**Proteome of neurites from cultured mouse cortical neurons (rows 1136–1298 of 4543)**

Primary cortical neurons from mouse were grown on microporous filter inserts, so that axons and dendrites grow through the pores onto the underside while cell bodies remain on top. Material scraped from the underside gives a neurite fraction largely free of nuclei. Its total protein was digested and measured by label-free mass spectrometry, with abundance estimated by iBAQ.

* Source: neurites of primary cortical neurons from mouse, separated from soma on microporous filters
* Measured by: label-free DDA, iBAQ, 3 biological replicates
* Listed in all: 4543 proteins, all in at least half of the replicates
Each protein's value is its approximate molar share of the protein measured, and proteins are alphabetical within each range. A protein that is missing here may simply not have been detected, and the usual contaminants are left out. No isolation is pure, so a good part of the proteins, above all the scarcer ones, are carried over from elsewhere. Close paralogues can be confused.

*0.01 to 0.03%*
* Abce1
* Abhd6
* Acad9
* Adam22
* Adsl
* Agpat1
* Ahcyl1
* Akr7a2
* Apba1
* Aspscr1
* Atl2
* Caly
* Camkk2
* Cars1
* Cdv3
* Comt
* Cops2
* Csde1
* Dmac2
* Dpp10
* Ebp
* Eef1b
* Eif2b1
* Eif2b2
* Eif6
* Epha4
* Ergic1
* Erlin2
* Exoc7
* Gmppb
* Gnb5
* Grpel1
* Gstm5
* Hibadh
* Higd1a
* Hras
* Kcnma1
* Lhpp
* Lonp1
* Lss
* Mff
* mt-Nd2
* Nagk
* Ncam1
* Nit1
* Nmral1
* Osbpl2
* Oxsr1
* Pcyox1
* Pdcd10
* Pdhx
* Pitpnc1
* Pnpo
* Ppil1
* Praf2
* Prkab2
* Psmd4
* Ptpn11
* Rars1
* Rasal1
* Rps20
* Rpsa
* Rundc3a
* Sarm1
* Serpinb6
* Sh3gl3
* Slc12a5
* Slirp
* Smpd3
* Snx2
* Ssbp1
* Stmn3
* Stx16
* Tbcd
* Thop1
* Timm8a1/Timm8a2
* Tma7
* Tmed10
* Tmem178b
* Tnpo3
* Tom1
* Tomm34
* Tomm7
* Ttl
* Ube2z
* Uros
* Usp9x
* Vps26a
* Xpo7

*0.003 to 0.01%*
* Aarsd1
* Adam23
* Adgrl1
* Ak5
* Akt3
* Apbb1
* Arl1
* Arl2
* Atg3
* Bcl2l13
* Bzw2
* Capn5
* Commd7
* Cops7a
* Cyb5a
* Dhcr24
* Dlg4
* Eipr1
* Emd
* Eps15l1
* Erg28
* Exoc8
* Fam136a
* Gcat
* Gga1
* Gmps
* Hddc2
* Hint2
* Hsd17b7
* Irgq
* Iscu
* Ivd
* Kcmf1
* Lsm3
* Manf
* Ndufs8
* Nedd4
* Nipsnap2
* Nmt2
* Nploc4
* Nptxr
* Pabpc1
* Picalm
* Plcl2
* Prmt8
* Prr36
* Ptrh2
* Rap2b
* Rcn2
* RO60
* Rpl35
* Rpn2
* Rsu1
* Rtcb
* Sar1b
* Sbf1
* Scg3
* Sec23a
* Septin2
* Shoc2
* Slc39a6
* Snx27
* Strn
* Sv2b
* Tkfc
* Tmem11
* Tmem14c
* Tmx4
* Twf1
* Uba3
* Ubfd1
* Ufd1
* Unc13a
* Vps37b